PRR16 (Protein Largen) in Homo sapiens

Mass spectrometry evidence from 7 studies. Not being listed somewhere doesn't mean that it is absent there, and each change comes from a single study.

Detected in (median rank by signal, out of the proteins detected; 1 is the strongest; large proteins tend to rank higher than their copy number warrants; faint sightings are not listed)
iPSC-derived cardiomyocytes [rank 4600 of 11000 (1 study)]
hTERT RPE-1 cells [rank 4000 of 7100 (1 study)]
1321N1 cells [rank 5300 of 11000 (1 study)]
dermal fibroblasts [rank 4100 of 5900 (1 study)]

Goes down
human LX2 hepatic stellate cells | A-83-01 vs no inhibitor, both with TGFb | 1.9-fold (n=3)

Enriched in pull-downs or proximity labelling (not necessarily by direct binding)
streptavidin BioID pull-downs from human LX-2 hepatic stellate cells | BirA-TAZ pull-down vs BirA empty | 2.4-fold (n=3)

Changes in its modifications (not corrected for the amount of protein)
S91 phosphorylation (Q569H4): human RPE1 epithelial cells | DYRK1B-SFB overexpression (doxycycline, 36 h) vs DYRK1B control line | 1.9-fold lower (n=2)